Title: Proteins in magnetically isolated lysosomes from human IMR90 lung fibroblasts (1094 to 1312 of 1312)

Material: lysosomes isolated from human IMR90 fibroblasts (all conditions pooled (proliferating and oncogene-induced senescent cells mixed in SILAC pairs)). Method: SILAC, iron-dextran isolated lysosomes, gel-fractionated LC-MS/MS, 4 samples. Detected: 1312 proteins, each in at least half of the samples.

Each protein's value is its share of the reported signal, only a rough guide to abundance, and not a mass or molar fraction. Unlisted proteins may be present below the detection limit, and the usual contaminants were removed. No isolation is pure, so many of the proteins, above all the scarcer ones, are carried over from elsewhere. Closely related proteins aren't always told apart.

IPO4, Importin-4	14 ppm, annotated in: cytoplasm and nucleus
DYNC1I2, Cytoplasmic dynein 1 intermediate chain 2	14 ppm, annotated in: cytoplasm and cytoskeleton
CTHRC1, Collagen triple helix repeat-containing protein 1	14 ppm, annotated in: secreted and extracellular space
ABCE1, ATP-binding cassette sub-family E member 1	14 ppm, annotated in: cytoplasm and mitochondrion
ABCF1, ATP-binding cassette sub-family F member 1	14 ppm, annotated in: cytoplasm and nucleus
COPB2, Coatomer subunit beta'	14 ppm, annotated in: cytoplasm and cytosol
PRPF8, Pre-mRNA-processing-splicing factor 8	14 ppm, annotated in: nucleus
CD68, Macrosialin	14 ppm, annotated in: cell membrane and endosome membrane
PAFAH1B1, Platelet-activating factor acetylhydrolase IB subunit beta	14 ppm, annotated in: cytoplasm and cytoskeleton
ECH1, Delta(3,5)-Delta(2,4)-dienoyl-CoA isomerase, mitochondrial	14 ppm, annotated in: mitochondrion and peroxisome
MAGOH/MAGOHB, Protein mago nashi homolog	14 ppm, annotated in: nucleus and cytoplasm
CTTN, Src substrate cortactin	14 ppm, annotated in: cytoplasm and cytoskeleton
PSMD14, 26S proteasome non-ATPase regulatory subunit 14	14 ppm
RBBP7/RBBP4, Histone-binding protein RBBP7	14 ppm, annotated in: nucleus
MACF1, Microtubule-actin cross-linking factor 1, isoforms 1/2/3/4/5	14 ppm, annotated in: cytoplasm and cytoskeleton
CYB5A, Cytochrome b5	13 ppm, annotated in: endoplasmic reticulum and microsome membrane
MYH10, Myosin-10	13 ppm, annotated in: cell projection and lamellipodium
EIF1/EIF1B, Eukaryotic translation initiation factor 1	13 ppm, annotated in: cytoplasm
GART, Trifunctional purine biosynthetic protein adenosine-3	13 ppm
SLC14A1, Urea transporter 1	13 ppm, annotated in: cell membrane and basolateral cell membrane
TRIM25, E3 ubiquitin/ISG15 ligase TRIM25	13 ppm, annotated in: cytoplasm and stress granule
PARP1, Poly [ADP-ribose] polymerase 1	13 ppm, annotated in: chromosome and nucleus
TIMP1, Metalloproteinase inhibitor 1	13 ppm, annotated in: secreted
C2CD2, C2 domain-containing protein 2	13 ppm, annotated in: membrane
GOLGB1, Golgin subfamily B member 1	13 ppm, annotated in: Golgi
IPO9, Importin-9	13 ppm, annotated in: cytoplasm and nucleus
EXOC5, Exocyst complex component 5	13 ppm, annotated in: cytoplasm and midbody
GPI, Glucose-6-phosphate isomerase	13 ppm, annotated in: cytoplasm and secreted
SNRPB2, U2 small nuclear ribonucleoprotein B''	13 ppm, annotated in: nucleus
SRSF6, Serine/arginine-rich splicing factor 6	13 ppm, annotated in: nucleus
YBX3, Y-box-binding protein 3	13 ppm, annotated in: cytoplasm and nucleus
PALM2AKAP2, PALM2-AKAP2 fusion protein	13 ppm, annotated in: apical cell membrane
BPNT2, Golgi-resident adenosine 3',5'-bisphosphate 3'-phosphatase	13 ppm, annotated in: Golgi
CPNE3, Copine-3	13 ppm, annotated in: nucleus and cytoplasm
PDCD11, Protein RRP5 homolog	13 ppm, annotated in: nucleus and nucleolus
OCIAD1, OCIA domain-containing protein 1	12 ppm, annotated in: endosome
ACSL3, Fatty acid CoA ligase Acsl3	12 ppm, annotated in: mitochondrion and peroxisome
SEL1L, Protein sel-1 homolog 1	12 ppm, annotated in: endoplasmic reticulum
WARS1, Tryptophan--tRNA ligase, cytoplasmic	12 ppm, annotated in: cytoplasm
CAB39, Calcium-binding protein 39	12 ppm, annotated in: cytoplasm
G3BP2, Ras GTPase-activating protein-binding protein 2	12 ppm, annotated in: cytoplasm and stress granule
NOP2, 28S rRNA (cytosine(4447)-C(5))-methyltransferase	12 ppm, annotated in: nucleus and nucleolus
ABCF3, ATP-binding cassette sub-family F member 3	12 ppm
RNPS1, RNA-binding protein with serine-rich domain 1	12 ppm, annotated in: nucleus and cytoplasm
SNRPD1, Small nuclear ribonucleoprotein Sm D1	12 ppm, annotated in: cytoplasm and cytosol
FXR1, RNA-binding protein FXR1	12 ppm, annotated in: cytoplasm and cytoplasmic ribonucleoprotein granule
DDB1, DNA damage-binding protein 1	12 ppm, annotated in: cytoplasm and nucleus
AP1M1, AP-1 complex subunit mu-1	12 ppm, annotated in: Golgi and cytoplasmic vesicle
KPNA3, Importin subunit alpha-4	12 ppm, annotated in: cytoplasm and nucleus
PON2, Serum paraoxonase/arylesterase 2	12 ppm, annotated in: membrane
TIMM44, Mitochondrial import inner membrane translocase subunit TIM44	12 ppm, annotated in: mitochondrion
NDUFV1, NADH dehydrogenase [ubiquinone] flavoprotein 1, mitochondrial	12 ppm, annotated in: mitochondrion
PSMC6, 26S proteasome regulatory subunit 10B	12 ppm, annotated in: cytoplasm and nucleus
YWHAH, 14-3-3 protein eta	12 ppm
GRSF1, G-rich sequence factor 1	12 ppm, annotated in: mitochondrion and cytoplasm
NDUFA12, NADH dehydrogenase [ubiquinone] 1 alpha subcomplex subunit 12	11 ppm, annotated in: mitochondrion
ADAM10, Disintegrin and metalloproteinase domain-containing protein 10	11 ppm, annotated in: cell membrane and Golgi
MARCKS, Myristoylated alanine-rich C-kinase substrate	11 ppm, annotated in: cell membrane and cytoplasm
PTGES2, Prostaglandin E synthase 2	11 ppm, annotated in: Golgi and cytoplasm
GIT1/GIT2, ARF GTPase-activating protein GIT1	11 ppm, annotated in: cytoplasm and synapse
STXBP3, Syntaxin-binding protein 3	11 ppm, annotated in: cytoplasm and cytosol
NUMA1, Nuclear mitotic apparatus protein 1	11 ppm, annotated in: nucleus and nucleoplasm
DEK, Protein DEK	11 ppm, annotated in: nucleus
ACOT13, Acyl-coenzyme A thioesterase 13	11 ppm, annotated in: cytoplasm and cytosol
RPF2, Ribosome production factor 2 homolog	11 ppm, annotated in: nucleus and nucleolus
RHOB, Rho-related GTP-binding protein RhoB	11 ppm, annotated in: late endosome membrane and cell membrane
LIMS1, LIM and senescent cell antigen-like-containing domain protein 1	11 ppm, annotated in: cell junction and focal adhesion
SNU13, NHP2-like protein 1	11 ppm, annotated in: nucleus and nucleolus
PRKACA, cAMP-dependent protein kinase catalytic subunit alpha	11 ppm, annotated in: cytoplasm and cell membrane
SDF2, Stromal cell-derived factor 2	10 ppm, annotated in: secreted
FNDC3B, Fibronectin type III domain-containing protein 3B	10 ppm, annotated in: membrane
SRSF9, Serine/arginine-rich splicing factor 9	10 ppm, annotated in: nucleus
EIF4A3, Eukaryotic initiation factor 4A-III	10 ppm, annotated in: nucleus and cytoplasm
OPA1, Dynamin-like GTPase OPA1, mitochondrial	10 ppm, annotated in: mitochondrion
SNRNP70, U1 small nuclear ribonucleoprotein 70 kDa	10 ppm, annotated in: nucleus and nucleoplasm
EIF3M, Eukaryotic translation initiation factor 3 subunit M	10 ppm, annotated in: cytoplasm
PAK2, Serine/threonine-protein kinase PAK 2	10 ppm, annotated in: cytoplasm and nucleus
BASP1, Brain acid soluble protein 1	9.8 ppm, annotated in: cell membrane and cell projection
PGLS, 6-phosphogluconolactonase	9.8 ppm, annotated in: cytoplasm
PCMT1, Protein-L-isoaspartate(D-aspartate) O-methyltransferase	9.8 ppm, annotated in: cytoplasm and cytosol
MRPS27, Small ribosomal subunit protein mS27	9.8 ppm, annotated in: cytoplasm and mitochondrion
MTCH1, Mitochondrial carrier homolog 1	9.8 ppm, annotated in: mitochondrion
RECQL, ATP-dependent DNA helicase Q1	9.6 ppm, annotated in: nucleus
IRGQ, Immunity-related GTPase family Q protein	9.6 ppm, annotated in: lysosome and cytoplasmic vesicle
PGAM5, Serine/threonine-protein phosphatase PGAM5, mitochondrial	9.6 ppm, annotated in: mitochondrion
COX5B, Cytochrome c oxidase subunit 5B, mitochondrial	9.5 ppm, annotated in: mitochondrion
EMC8, ER membrane protein complex subunit 8	9.5 ppm, annotated in: endoplasmic reticulum
TOR1AIP2, Torsin-1A-interacting protein 2	9.4 ppm, annotated in: endoplasmic reticulum and nucleus
CUL4A/CUL4B, Cullin-4A	9.4 ppm
CORO2B, Coronin-2B	9.4 ppm, annotated in: cytoplasm and cytoskeleton
CEMIP2, Cell surface hyaluronidase CEMIP2	9.3 ppm, annotated in: cell membrane
UFL1, E3 UFM1-protein ligase 1	9.2 ppm, annotated in: endoplasmic reticulum and cytoplasm
MRPL38, Large ribosomal subunit protein mL38	9.1 ppm, annotated in: mitochondrion
MRPL39, Large ribosomal subunit protein mL39	9 ppm, annotated in: mitochondrion
BRIX1, Ribosome biogenesis protein BRX1 homolog	8.8 ppm, annotated in: nucleus and nucleolus
HNRNPF, Heterogeneous nuclear ribonucleoprotein F	8.8 ppm, annotated in: nucleus and nucleoplasm
DCBLD2, Discoidin, CUB and LCCL domain-containing protein 2	8.7 ppm, annotated in: membrane
GTPBP4, GTP-binding protein 4	8.7 ppm, annotated in: nucleus and nucleolus
VPS39, Vam6/Vps39-like protein	8.7 ppm, annotated in: cytoplasm and lysosome
F10, Coagulation factor X	8.6 ppm, annotated in: secreted
PSME3, Proteasome activator complex subunit 3	8.6 ppm, annotated in: nucleus and cytoplasm
SEC24A, Protein transport protein Sec24A	8.5 ppm, annotated in: cytoplasmic vesicle and copii-coated vesicle membrane
EIF5B, Eukaryotic translation initiation factor 5B	8.5 ppm, annotated in: cytoplasm
CFL2, Cofilin-2	8.5 ppm, annotated in: nucleus and cytoplasm
THSD4, Thrombospondin type-1 domain-containing protein 4	8.5 ppm, annotated in: secreted and extracellular space
THRAP3, Thyroid hormone receptor-associated protein 3	8.4 ppm, annotated in: nucleus and nucleoplasm
SLC25A22, Mitochondrial glutamate carrier 1	8.4 ppm, annotated in: mitochondrion
UPF1, Regulator of nonsense transcripts 1	8.4 ppm, annotated in: cytoplasm and p-body
ALG2, Alpha-1,3/1,6-mannosyltransferase ALG2	8.4 ppm, annotated in: endoplasmic reticulum
DDX18, ATP-dependent RNA helicase DDX18	8.4 ppm, annotated in: nucleus and nucleolus
VAPA, Vesicle-associated membrane protein-associated protein A	8.4 ppm, annotated in: endoplasmic reticulum and cell membrane
CHP1, Calcineurin B homologous protein 1	8.4 ppm, annotated in: nucleus and cytoplasm
RBM39, RNA-binding protein 39	8.2 ppm, annotated in: nucleus
STX4, Syntaxin-4	8.2 ppm, annotated in: cell membrane and cell projection
ADGRE5, Adhesion G protein-coupled receptor E5	8 ppm, annotated in: cell membrane and secreted
RBM4B/RBM4, RNA-binding protein 4B	7.9 ppm, annotated in: nucleus and nucleolus
DDX39A, ATP-dependent RNA helicase DDX39A	7.9 ppm, annotated in: nucleus and cytoplasm
PRMT1, Protein arginine N-methyltransferase 1	7.9 ppm, annotated in: nucleus and nucleoplasm
SNX8, Sorting nexin-8	7.8 ppm, annotated in: early endosome membrane
RCC1, Regulator of chromosome condensation	7.8 ppm, annotated in: nucleus and chromosome
NOL6, Nucleolar protein 6	7.7 ppm, annotated in: nucleus and nucleolus
STK24, Serine/threonine-protein kinase 24	7.7 ppm, annotated in: cytoplasm and nucleus
ATP13A1, Endoplasmic reticulum transmembrane helix translocase	7.5 ppm, annotated in: endoplasmic reticulum
MTX2, Metaxin-2	7.5 ppm, annotated in: mitochondrion
SNX3, Sorting nexin-3	7.4 ppm, annotated in: early endosome and cytoplasmic vesicle
FUBP3, Far upstream element-binding protein 3	7.4 ppm, annotated in: nucleus
EFL1, Elongation factor-like GTPase 1	7.4 ppm
NTMT1, N-terminal Xaa-Pro-Lys N-methyltransferase 1	7.4 ppm, annotated in: nucleus
LEMD2, LEM domain-containing protein 2	7.3 ppm, annotated in: nucleus and cytoplasm
FILIP1L, Filamin A-interacting protein 1-like	7.2 ppm, annotated in: cytoplasm and membrane
CMAS, N-acylneuraminate cytidylyltransferase	7.2 ppm, annotated in: nucleus
STAU1, Double-stranded RNA-binding protein Staufen homolog 1	7.1 ppm, annotated in: cytoplasm and rough endoplasmic reticulum
PXN, Paxillin	7 ppm, annotated in: cytoplasm and cytoskeleton
RP2, Protein XRP2	7 ppm, annotated in: cell membrane and cell projection
CARS1, Cysteine--tRNA ligase, cytoplasmic	6.8 ppm, annotated in: cytoplasm
EFHD2, EF-hand domain-containing protein D2	6.7 ppm, annotated in: membrane raft
MAP4K4/MINK1/TNIK, Mitogen-activated protein kinase kinase kinase kinase 4	6.7 ppm, annotated in: cytoplasm
ABCC1, Multidrug resistance-associated protein 1	6.6 ppm, annotated in: cell membrane and basolateral cell membrane
PALLD, Palladin	6.4 ppm, annotated in: cytoplasm and cytoskeleton
DAZAP1, DAZ-associated protein 1	6.4 ppm, annotated in: cytoplasm and nucleus
IGF2BP2, Insulin-like growth factor 2 mRNA-binding protein 2	6.3 ppm, annotated in: nucleus and cytoplasm
WDFY1, WD repeat and FYVE domain-containing protein 1	6.2 ppm, annotated in: early endosome
CROT, Peroxisomal carnitine O-octanoyltransferase	6.1 ppm, annotated in: peroxisome
ATP2B1, Plasma membrane calcium-transporting ATPase 1	6.1 ppm, annotated in: cell membrane and basolateral cell membrane
CLPTM1, Putative lipid scramblase CLPTM1	6.1 ppm, annotated in: membrane
KLC1, Kinesin light chain 1	6.1 ppm, annotated in: cell projection and growth cone
RASA1, Ras GTPase-activating protein 1	6 ppm, annotated in: cytoplasm
P3H4, Endoplasmic reticulum protein SC65	6 ppm, annotated in: endoplasmic reticulum
DHX30, ATP-dependent RNA helicase DHX30	6 ppm, annotated in: cytoplasm and mitochondrion
MGAT1, Alpha-1,3-mannosyl-glycoprotein 2-beta-N-acetylglucosaminyltransferase	6 ppm, annotated in: Golgi and cytoplasm
ANTXR2, Anthrax toxin receptor 2	5.9 ppm, annotated in: cell membrane and endoplasmic reticulum
SARNP, SAP domain-containing ribonucleoprotein	5.8 ppm, annotated in: nucleus
GRHPR, Glyoxylate reductase/hydroxypyruvate reductase	5.8 ppm
BCS1L, Mitochondrial chaperone BCS1	5.8 ppm, annotated in: mitochondrion
BCL2L13, Bcl-2-like protein 13	5.7 ppm, annotated in: mitochondrion and nucleus
TRIOBP, TRIO and F-actin-binding protein	5.7 ppm, annotated in: nucleus and cytoplasm
BYSL, Bystin	5.6 ppm, annotated in: cytoplasm and nucleus
SH3GLB1, Endophilin-B1	5.6 ppm, annotated in: cytoplasm and Golgi
EMC2, ER membrane protein complex subunit 2	5.6 ppm, annotated in: endoplasmic reticulum
SDF4, 45 kDa calcium-binding protein	5.5 ppm, annotated in: Golgi and cytoplasm
PEX14, Peroxisomal membrane protein PEX14	5.5 ppm, annotated in: peroxisome
ATP5ME, ATP synthase F(0) complex subunit e, mitochondrial	5.3 ppm, annotated in: mitochondrion
NFKB2, Nuclear factor NF-kappa-B p100 subunit	5.3 ppm, annotated in: nucleus and cytoplasm
RBM25, RNA-binding protein 25	5.3 ppm, annotated in: nucleus and cytoplasm
SHC1/SHC2, SHC-transforming protein 1	5.2 ppm, annotated in: cytoplasm and cell junction
EIF2AK2, Interferon-induced, double-stranded RNA-activated protein kinase	5.1 ppm, annotated in: cytoplasm and nucleus
NDUFA8, NADH dehydrogenase [ubiquinone] 1 alpha subcomplex subunit 8	5.1 ppm, annotated in: mitochondrion
TIGAR, Fructose-2,6-bisphosphatase TIGAR	5.1 ppm, annotated in: cytoplasm and nucleus
AUP1, Lipid droplet-regulating VLDL assembly factor AUP1	5.1 ppm, annotated in: endoplasmic reticulum and lipid droplet
UBR4, E3 ubiquitin-protein ligase UBR4	5.1 ppm, annotated in: cytoplasm and cytoskeleton
POFUT2, GDP-fucose protein O-fucosyltransferase 2	5.1 ppm, annotated in: endoplasmic reticulum and Golgi
TMTC3/TMTC4, Protein O-mannosyl-transferase TMTC3	5 ppm, annotated in: membrane and endoplasmic reticulum
USP7, Ubiquitin carboxyl-terminal hydrolase 7	5 ppm, annotated in: nucleus and cytoplasm
SUGT1, Protein SGT1 homolog	5 ppm, annotated in: cytoplasm and nucleus
LSS, Lanosterol synthase	4.9 ppm, annotated in: endoplasmic reticulum
ALYREF, THO complex subunit 4	4.9 ppm, annotated in: nucleus and cytoplasm
SYNE1, Nesprin-1	4.9 ppm, annotated in: nucleus and cytoplasm
UFD1, Ubiquitin recognition factor in ER-associated degradation protein 1	4.8 ppm, annotated in: nucleus and cytoplasm
CMPK1, UMP-CMP kinase	4.8 ppm, annotated in: nucleus and cytoplasm
HNRNPUL1, Heterogeneous nuclear ribonucleoprotein U-like protein 1	4.7 ppm, annotated in: nucleus
MTHFD1L, Monofunctional C1-tetrahydrofolate synthase, mitochondrial	4.7 ppm, annotated in: mitochondrion
RHOT2, Mitochondrial Rho GTPase 2	4.7 ppm, annotated in: mitochondrion
AGK, Acylglycerol kinase, mitochondrial	4.6 ppm, annotated in: mitochondrion
ATP2C1, Calcium-transporting ATPase type 2C member 1	4.6 ppm, annotated in: Golgi
SRP54, Signal recognition particle subunit SRP54	4.5 ppm, annotated in: nucleus and cytoplasm
TSG101, Tumor susceptibility gene 101 protein	4.5 ppm, annotated in: cytoplasm and early endosome membrane
EIF5, Eukaryotic translation initiation factor 5	4.5 ppm, annotated in: cytoplasm
NUP160, Nuclear pore complex protein Nup160	4.3 ppm, annotated in: nucleus and nuclear pore complex
AP1S1, AP-1 complex subunit sigma-1A	4.3 ppm, annotated in: Golgi and cytoplasmic vesicle membrane
PRKAR2A/PRKAR2B, cAMP-dependent protein kinase type II-alpha regulatory subunit	4.3 ppm, annotated in: cytoplasm and cell membrane
CLIP2, CAP-Gly domain-containing linker protein 2	4.3 ppm, annotated in: cytoplasm and cytoskeleton
CLTA, Clathrin light chain A	4.3 ppm, annotated in: cytoplasmic vesicle membrane and membrane
MYO18A, Unconventional myosin-XVIIIa	4.1 ppm, annotated in: Golgi and cytoplasm
GBF1, Golgi-specific brefeldin A-resistance guanine nucleotide exchange factor 1	4.1 ppm, annotated in: Golgi and endoplasmic reticulum
PLAA, Phospholipase A-2-activating protein	4 ppm, annotated in: nucleus and cytoplasm
CAD, Multifunctional protein CAD	3.9 ppm, annotated in: cytoplasm and nucleus
SRP68, Signal recognition particle subunit SRP68	3.8 ppm, annotated in: cytoplasm and nucleus
SYNGR1, Synaptogyrin-1	3.8 ppm, annotated in: cytoplasmic vesicle and secretory vesicle
PPP4R1, Serine/threonine-protein phosphatase 4 regulatory subunit 1	3.8 ppm
GPX1, Glutathione peroxidase 1	3.8 ppm, annotated in: cytoplasm and mitochondrion
STT3B, Dolichyl-diphosphooligosaccharide--protein glycosyltransferase subunit STT3B	3.7 ppm, annotated in: endoplasmic reticulum
KRT18, Keratin, type I cytoskeletal 18	3.7 ppm, annotated in: nucleus and cytoplasm
SRGAP1, SLIT-ROBO Rho GTPase-activating protein 1	3.7 ppm
OXCT1, Succinyl-CoA:3-ketoacid coenzyme A transferase 1, mitochondrial	3.7 ppm, annotated in: mitochondrion
MRPL37, Large ribosomal subunit protein mL37	3.6 ppm, annotated in: mitochondrion
YARS2, Tyrosine--tRNA ligase, mitochondrial	3.6 ppm, annotated in: mitochondrion
PELP1, Proline-, glutamic acid- and leucine-rich protein 1	3.5 ppm, annotated in: nucleus and nucleolus
EPS15L1, Epidermal growth factor receptor substrate 15-like 1	3.4 ppm, annotated in: cell membrane and nucleus
CTPS1/CTPS2, CTP synthase 1	3.3 ppm, annotated in: cytoplasm and cytosol
RHOT1, Mitochondrial Rho GTPase 1	3.1 ppm, annotated in: mitochondrion
ERAP1, Endoplasmic reticulum aminopeptidase 1	3.1 ppm, annotated in: endoplasmic reticulum
RELCH, RAB11-binding protein RELCH	3 ppm, annotated in: recycling endosome and Golgi
ZW10, Centromere/kinetochore protein zw10 homolog	2.6 ppm, annotated in: cytoplasm and endoplasmic reticulum
RRP12, RRP12-like protein	2.4 ppm, annotated in: nucleus and nucleolus
BUD31, Protein BUD31 homolog	2 ppm, annotated in: nucleus
SNRPA, U1 small nuclear ribonucleoprotein A	2 ppm, annotated in: nucleus
ATAD3B, ATPase family AAA domain-containing protein 3B	1.8 ppm, annotated in: mitochondrion
FLAD1, FAD synthase	1.6 ppm, annotated in: mitochondrion and cytoplasm
SMC1A, Structural maintenance of chromosomes protein 1A	1.4 ppm, annotated in: nucleus and chromosome